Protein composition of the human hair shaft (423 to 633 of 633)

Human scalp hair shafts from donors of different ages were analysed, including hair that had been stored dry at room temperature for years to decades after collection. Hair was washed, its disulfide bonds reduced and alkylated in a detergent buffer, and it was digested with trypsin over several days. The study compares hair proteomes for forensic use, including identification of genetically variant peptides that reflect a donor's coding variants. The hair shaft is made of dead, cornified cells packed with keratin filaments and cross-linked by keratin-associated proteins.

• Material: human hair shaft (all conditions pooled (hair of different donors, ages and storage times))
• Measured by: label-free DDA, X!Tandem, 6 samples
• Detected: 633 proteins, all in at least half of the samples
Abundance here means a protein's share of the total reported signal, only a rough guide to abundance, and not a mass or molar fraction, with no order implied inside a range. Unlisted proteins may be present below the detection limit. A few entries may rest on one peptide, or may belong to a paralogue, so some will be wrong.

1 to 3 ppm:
• ABCD1, ATP-binding cassette sub-family D member 1
• CACNA1E, Voltage-dependent R-type calcium channel subunit alpha-1E
• CERK, Ceramide kinase
• CIP2A, Protein CIP2A
• COL7A1, Collagen alpha-1(VII) chain
• CPT1A, Carnitine O-palmitoyltransferase 1, liver isoform
• CTNNA1, Catenin alpha-1
• CTNNBIP1, Beta-catenin-interacting protein 1
• CTNND1, Catenin delta-1
• DDX59, Probable ATP-dependent RNA helicase DDX59
• DEFB119, Beta-defensin 119
• DNASE1L2, Deoxyribonuclease-1-like 2
• DYNC2H1, Cytoplasmic dynein 2 heavy chain 1
• EEF1B2, Elongation factor 1-beta
• EIF2S2, Eukaryotic translation initiation factor 2 subunit 2
• EIF3A, Eukaryotic translation initiation factor 3 subunit A
• ENSP00000228140, RPS13:p , ribosomal protein S13
• ENSP00000351885, PPP2R4:p , protein phosphatase 2A activator, regulatory subunit 4 [ Source: HGNC 9308 ]
• ENSP00000362671, RPL35:p , ribosomal protein L35
• ENSP00000386101, RPL3:p , ribosomal protein L3
• ENSP00000393988
• ENSP00000421592, ALYREF:p , Aly/REF export factor
• ENSP00000444108, GABARAPL1:p , GABA(A) receptor-associated protein like 1 [ Source: HGNC 4068 ]
• ENSP00000446613
• ENSP00000460841
• ENSP00000462139
• ENSP00000463316
• ENSP00000479064, no protein information available
• ENSP00000484337, no protein information available
• ERMP1, Endoplasmic reticulum metallopeptidase 1
• EZR, Ezrin
• FAM25A, Protein FAM25A
• FHDC1, FH2 domain-containing protein 1
• FIS1, Mitochondrial fission 1 protein
• HADHB, Trifunctional enzyme subunit beta, mitochondrial
• HAS2, Hyaluronan synthase 2
• HNRNPK, Heterogeneous nuclear ribonucleoprotein K
• HSP90B1, Endoplasmin
• IDH2, Isocitrate dehydrogenase [NADP], mitochondrial
• IQCN, IQ domain-containing protein N
• KPNB1, Importin subunit beta-1
• LGALSL, Galectin-related protein
• LPCAT3, Lysophospholipid acyltransferase 5
• LRCH1, Leucine-rich repeat and calponin homology domain-containing protein 1
• MEMO1, Protein MEMO1
• METAP2, Methionine aminopeptidase 2
• MUC16, Mucin-16
• NCCRP1, F-box only protein 50
• OTUB2, Ubiquitin thioesterase OTUB2
• PHB1, Prohibitin 1
• PITHD1, PITH domain-containing protein 1
• POLI, DNA polymerase iota
• POMC, Pro-opiomelanocortin
• PPME1, Protein phosphatase methylesterase 1
• RBM14, RNA-binding protein 14
• RMND5B, E3 ubiquitin-protein transferase RMND5B
• RPL11, Large ribosomal subunit protein uL5
• RPL12, Large ribosomal subunit protein uL11
• RPL13, Large ribosomal subunit protein eL13
• RPL13A, Large ribosomal subunit protein uL13
• RPL14, Large ribosomal subunit protein eL14
• RPL27, Large ribosomal subunit protein eL27
• RPL8, Large ribosomal subunit protein uL2
• RPS11, Small ribosomal subunit protein uS17
• RPS18, Small ribosomal subunit protein uS13
• RPS19, Small ribosomal subunit protein eS19
• RPS23, Small ribosomal subunit protein uS12
• SBK3, Uncharacterized serine/threonine-protein kinase SBK3
• SFPQ, Splicing factor, proline- and glutamine-rich
• SLC1A5, Neutral amino acid transporter B(0)
• SLC25A3, Solute carrier family 25 member 3
• SLC40A1, Ferroportin
• SPATS2L, SPATS2-like protein
• TAF8, Transcription initiation factor TFIID subunit 8
• TFCP2L1, Transcription factor CP2-like protein 1
• TKT, Transketolase
• TM4SF18, Transmembrane 4 L6 family member 18
• TTC17, Tetratricopeptide repeat protein 17
• UBR1, E3 ubiquitin-protein ligase UBR1
• WWP1, NEDD4-like E3 ubiquitin-protein ligase WWP1
• YPEL5, Protein yippee-like 5
• ZNF442, Zinc finger protein 442
• ZNF668, Zinc finger protein 668

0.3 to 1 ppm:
• ABCF1, ATP-binding cassette sub-family F member 1
• ACOT7, Cytosolic acyl coenzyme A thioester hydrolase
• AGTPBP1, Cytosolic carboxypeptidase 1
• ANO10, Anoctamin-10
• ANXA1, Annexin A1
• APC, Adenomatous polyposis coli protein
• APRT, Adenine phosphoribosyltransferase
• ATP5MF, ATP synthase F(0) complex subunit f, mitochondrial
• ATP5PD, ATP synthase peripheral stalk subunit d, mitochondrial
• ATP6V1B1, V-type proton ATPase subunit B, kidney isoform
• BCAP31, B-cell receptor-associated protein 31
• BRD3, Bromodomain-containing protein 3
• BSN, Protein bassoon
• CANX, Calnexin
• CDH3, Cadherin-3
• CEP72, Centrosomal protein of 72 kDa
• COL5A2, Collagen alpha-2(V) chain
• CSRP1, Cysteine and glycine-rich protein 1
• CST4, Cystatin-S
• CYCS, Cytochrome c
• DCAF17, DDB1- and CUL4-associated factor 17
• DCUN1D5, DCN1-like protein 5
• DDX3X, ATP-dependent RNA helicase DDX3X
• EBP, 3-beta-hydroxysteroid-Delta(8),Delta(7)-isomerase
• ENSP00000341455, PBX1:p , pre-B-cell leukemia homeobox 1 [ Source: HGNC 8632 ]
• ENSP00000344626
• ENSP00000383873
• ENSP00000398084
• ENSP00000398847
• ENSP00000400085, RALGAPA2:p , Ral GTPase activating protein, alpha subunit 2 (catalytic) [ Source: HGNC 16207 ]
• ENSP00000405196
• ENSP00000410643
• ENSP00000413467
• ENSP00000419847
• ENSP00000422669
• ENSP00000430053
• ENSP00000441559
• ENSP00000446368
• ENSP00000447609
• ENSP00000449080, CS:p , citrate synthase [ Source: HGNC 2422 ]
• ENSP00000452073
• ENSP00000453703
• ENSP00000463481
• ENSP00000473156
• ENSP00000476483, no protein information available
• ENSP00000479703, no protein information available
• ENSP00000482471, no protein information available
• ERH, Enhancer of rudimentary homolog
• FAHD1, Oxaloacetate tautomerase FAHD1, mitochondrial
• FH, Fumarate hydratase, mitochondrial
• GRN, Progranulin
• HNRNPU, Heterogeneous nuclear ribonucleoprotein U
• KMT5A, N-lysine methyltransferase KMT5A
• MDH1, Malate dehydrogenase, cytoplasmic
• MGST3, Glutathione S-transferase 3, mitochondrial
• MINAR2, Major intrinsically disordered NOTCH2-binding receptor 1-like
• MREG, Melanoregulin
• MYO9A, Unconventional myosin-IXa
• NAV2, Neuron navigator 2
• NONO, Non-POU domain-containing octamer-binding protein
• PDCD6, Programmed cell death protein 6
• PDIA3, Protein disulfide-isomerase A3
• PGD, 6-phosphogluconate dehydrogenase, decarboxylating
• PI4K2A, Phosphatidylinositol 4-kinase type 2-alpha
• POM121C, Nuclear envelope pore membrane protein POM 121C
• PPA1, Inorganic pyrophosphatase
• PPA2, Inorganic pyrophosphatase 2, mitochondrial
• PPP3CA, Protein phosphatase 3 catalytic subunit alpha
• PRKDC, DNA-dependent protein kinase catalytic subunit
• PRR9, Proline-rich protein 9
• RAB7A, Ras-related protein Rab-7a
• RAC1, Ras-related C3 botulinum toxin substrate 1
• RAP1A, Ras-related protein Rap-1A
• RAPGEF3, Rap guanine nucleotide exchange factor 3
• RASSF1, Ras association domain-containing protein 1
• RIBC2, RIB43A-like with coiled-coils protein 2
• RNF43, E3 ubiquitin-protein ligase RNF43
• RPL10A, Large ribosomal subunit protein uL1
• RPL27A, Large ribosomal subunit protein uL15
• RPL7A, Large ribosomal subunit protein eL8
• RPS12, Small ribosomal subunit protein eS12
• RPS3A, Small ribosomal subunit protein eS1
• RTKN2, Rhotekin-2
• RWDD4, RWD domain-containing protein 4
• SCARB2, Lysosome membrane protein 2
• SCP2, Sterol carrier protein 2
• SEC23A, Protein transport protein Sec23A
• SLC3A2, Amino acid transporter heavy chain SLC3A2
• SNRPD3, Small nuclear ribonucleoprotein Sm D3
• SYNCRIP, Heterogeneous nuclear ribonucleoprotein Q
• THSD7B, Thrombospondin type-1 domain-containing protein 7B
• TMED10, Transmembrane emp24 domain-containing protein 10
• TMEM79, Transmembrane protein 79
• TRPC4, Short transient receptor potential channel 4
• TSPO, Translocator protein
• TTC7B, Tetratricopeptide repeat protein 7B
• TUFM, Elongation factor Tu, mitochondrial
• UBE2N, Ubiquitin-conjugating enzyme E2 N
• UBE3D, E3 ubiquitin-protein ligase E3D
• UFM1, Ubiquitin-fold modifier 1
• USO1, General vesicular transport factor p115
• VAPA, Vesicle-associated membrane protein-associated protein A
• VPS35, Vacuolar protein sorting-associated protein 35
• VSNL1, Visinin-like protein 1
• ZNF273, Zinc finger protein 273

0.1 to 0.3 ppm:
• ACTR3, Actin-related protein 3
• BMERB1, bMERB domain-containing protein 1
• CXADR, Coxsackievirus and adenovirus receptor
• ECHS1, Enoyl-CoA hydratase, mitochondrial
• ENSP00000375581
• ENSP00000406594
• ENSP00000437000, SEC24C:p , SEC24 family member C [ Source: HGNC 10705 ]
• ENSP00000440738, LAMTOR1:p , late endosomal/lysosomal adaptor, MAPK and MTOR activator 1 [ Source: HGNC 26068 ]
• ENSP00000464151
• ENSP00000467983
• ENSP00000469749
• GFOD1, Glucose-fructose oxidoreductase domain-containing protein 1
• GKN2, Gastrokine-2
• IPO9, Importin-9
• NSUN2, RNA cytosine C(5)-methyltransferase NSUN2
• ODF2, Outer dense fiber protein 2
• PIDD1, p53-induced death domain-containing protein 1
• PLBD1, Phospholipase B-like 1
• PRKG2, cGMP-dependent protein kinase 2
• UQCRC2, Cytochrome b-c1 complex subunit 2, mitochondrial
• USP7, Ubiquitin carboxyl-terminal hydrolase 7

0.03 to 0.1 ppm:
• ENSP00000416892, EIF3L:p , eukaryotic translation initiation factor 3, subunit L
• KIF18A, Kinesin-like protein KIF18A